3-Amino-5-hydroxybenzoic acid

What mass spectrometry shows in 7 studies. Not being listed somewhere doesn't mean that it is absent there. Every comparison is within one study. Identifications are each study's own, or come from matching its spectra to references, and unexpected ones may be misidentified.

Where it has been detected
  feces (Homo sapiens): 2 studies
  cultured cells (Candida albicans): 1 study
  larva (Danio rerio): 1 study
  soleus muscle (Mus musculus): 1 study
  blood serum (Mus musculus): 1 study
  cultured cells (Streptomyces sp. 11-1-2): 1 study
  stromatolite mat (microbial community): 1 study